# B8XCX8 – EPC1/ASXL2b fusion protein in Homo sapiens

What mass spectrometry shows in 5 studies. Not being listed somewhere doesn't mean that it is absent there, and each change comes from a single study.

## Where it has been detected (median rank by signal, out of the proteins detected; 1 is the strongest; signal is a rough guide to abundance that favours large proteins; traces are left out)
- HMC3 cells: no. 4600 of 8200 (1 study)
- SEM cells: no. 5000 of 8100 (1 study)
- LM2 cells: no. 4800 of 7100 (1 study)
- MCF7 cells: no. 5400 of 8300 (1 study)
- HEK293T cells: no. 5600 of 8100 (1 study)
- SH-SY5Y cells: no. 5800 of 8700 (1 study)
- MAST109 cells: no. 5900 of 8700 (1 study)